Drosophila melanogaster eIF2Bdelta – Eukaryotic translation initiation factor 2B subunit delta, isoform A

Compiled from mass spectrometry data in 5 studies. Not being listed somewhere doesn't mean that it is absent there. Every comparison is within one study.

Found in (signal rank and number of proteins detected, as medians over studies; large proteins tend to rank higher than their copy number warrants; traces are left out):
* larva	no. 1600 of 5100 (2 studies, 1500 to 1800)
* S2 cells	no. 910 of 1400 (1 study)
* S2 cells (Drosophila melanogaster with Cricket paralysis virus)	no. 920 of 1400 (1 study)
* testis	no. 2100 of 5700 (1 study)
* prepupa	no. 2500 of 6900 (1 study)

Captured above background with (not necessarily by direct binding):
* cytosolic V5-TurboID vs lacZ without TurboID, in NeutrAvidin pull-downs of biotinylated proteins from fat body of Drosophila melanogaster larvae 6 h after wing imaginal disc ablation: quantified only in cytosolic V5-TurboID (n=3)
* cytosolic V5-TurboID vs lacZ without TurboID, in NeutrAvidin pull-downs of biotinylated proteins from fat body of non-ablated Drosophila melanogaster larvae, sampled at the 0 h time point: quantified only in cytosolic V5-TurboID (n=3)